== Fdxr NADPH:adrenodoxin oxidoreductase, mitochondrial in Rattus norvegicus ==

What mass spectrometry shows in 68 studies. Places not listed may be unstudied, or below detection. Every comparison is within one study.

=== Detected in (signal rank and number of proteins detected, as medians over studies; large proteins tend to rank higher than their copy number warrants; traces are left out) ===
ovary: rank 160 of 2400 (1 study)
Sertoli cells: rank 240 of 4400 (1 study)
cerebellum molecular layer: rank 750 of 5100 (1 study)
liver: rank 710 of 3300 (13 studies, middle half 670 to 900)
cerebellar white matter: rank 940 of 4900 (1 study)
kidney tubules: rank 1200 of 5900 (1 study)
heart ventricle: rank 800 of 2100 (1 study)
testis: rank 980 of 3000 (4 studies, 350 to 1000)
left ventricle: rank 1400 of 5400 (1 study)
heart: rank 1200 of 4400 (7 studies, 610 to 1800)
glomerulus: rank 1500 of 6200 (1 study)
right ventricle: rank 1500 of 5300 (1 study)
atrial cardiomyocytes: rank 1300 of 4400 (1 study)
medial prefrontal cortex: rank 1500 of 4500 (1 study)
spermatocytes: rank 1500 of 4300 (1 study)
heart left ventricle: rank 1300 of 3300 (4 studies, 1200 to 1800)
INS-1 cells: rank 1700 of 5000 (1 study)
kidney: rank 1600 of 4000 (6 studies, 530 to 1900)
frontal cortex: rank 1900 of 5800 (2 studies, 1300 to 2500)
cardiomyocytes: rank 1500 of 3500 (2 studies, 970 to 2000)
cortical neurons: rank 1700 of 4700 (1 study)
brain: rank 1500 of 3300 (8 studies, middle half 1300 to 1800)
primitive heart tube: rank 2200 of 7100 (1 study)
nucleus accumbens: rank 2100 of 5900 (2 studies, 990 to 3200)
spleen: rank 1400 of 2600 (1 study)
hippocampus: rank 1900 of 4800 (7 studies, 1200 to 2400)
heart primordium: rank 2400 of 7200 (1 study)
lateral septum: rank 1700 of 3800 (1 study)
spermatids: rank 1900 of 4200 (1 study)
primary hepatocytes: rank 1400 of 2200 (1 study)
left atrium: rank 2300 of 5600 (1 study)
right atrium: rank 2300 of 5700 (1 study)
medial amygdala: rank 2100 of 4500 (1 study)
cultured neuronal cells: rank 2500 of 6300 (1 study)
neocortex: rank 1900 of 3300 (1 study)
INS-1E cells: rank 3400 of 10000 (1 study)
NR8383 cells: rank 2700 of 6000 (1 study)
lung: rank 3100 of 7600 (2 studies, 2800 to 3400)
PC12 cells: rank 2400 of 3900 (1 study)
spinal cord: rank 3200 of 6200 (3 studies, 1700 to 3800)
submandibular gland: rank 2800 of 4700 (1 study)
trigeminal ganglion: rank 2900 of 4800 (1 study)
bone marrow mesenchymal stromal cells: rank 3900 of 7300 (1 study)
neurointermediate lobe of pituitary: rank 4300 of 7400 (2 studies, 4200 to 4400)

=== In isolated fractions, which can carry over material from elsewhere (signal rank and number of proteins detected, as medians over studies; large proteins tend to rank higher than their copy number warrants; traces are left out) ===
adrenal cortex, extracellular matrix: rank 49 of 170 (1 study)
frontal cortex, synaptosomes: rank 930 of 6700 (1 study)
INS-1E cells, membranes: rank 1700 of 9300 (1 study)

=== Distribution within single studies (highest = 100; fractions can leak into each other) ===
right ventricle 100, left ventricle 99, left atrium 44, right atrium 42
liver 100, testis 42, heart 36, brain 29, down to lung 9
testis 100, kidney 54, lung 17, skeletal muscle 17
tumor cell spheroids 100, angiotumoroids 78, microvascular fragment spheroids 32
fractions of INS-1E cells: membranes 100, whole 38, nucleus 15

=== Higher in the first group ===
angiotumoroids of primary rat breast tumor cells co-cultured with adipose-derived microvascular fragments in low-attachment culture vs spheroids of rat adipose-derived microvascular fragments grown in low-attachment culture; angiotumoroid (tumor cells plus microvascular fragments) vs microvascular fragment spheroid: 2.4× (n=4)
membrane-enriched fraction of rat L6 myoblast cell line differentiated into myotubes; 3 days of differentiation vs undifferentiated myoblasts: 1.3× (n=3)
membrane-enriched fraction of rat L6 myoblast cell line differentiated into myotubes; 7-day myotubes vs undifferentiated myoblasts: 1.9× (n=3)

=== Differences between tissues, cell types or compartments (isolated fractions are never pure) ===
decellularized extracellular matrix from adult Sprague-Dawley rat adrenal cortex; outer fraction vs inner fraction: 18× lower (n=6)
Rattus norvegicus INS-1E cells; membrane fraction vs total lysate: 2.1× higher (n=3)
Rattus norvegicus INS-1E cells; nucleus vs total lysate: 2.6× lower (n=3)
Rattus norvegicus; kidney vs lung: 2.2× higher (n=8, technical repeats)
Rattus norvegicus; kidney vs liver: 2× lower (n=3)
heart tissue of rats; left atrium vs left ventricle: 2.2× lower (n=3)
Rattus norvegicus; liver vs brain: 3.2× higher (n=8, technical repeats)
Rattus norvegicus; lung vs kidney: 3.3× lower (n=4)
Rattus norvegicus; skeletal muscle vs liver, both fresh frozen: 1.9× lower (n=4)
heart tissue of rats; right atrium vs right ventricle: 2.4× lower (n=3)
Rattus norvegicus; skeletal muscle vs heart: 3.9× lower (n=8, technical repeats)
Rattus norvegicus; testis vs kidney: 1.9× higher (n=4)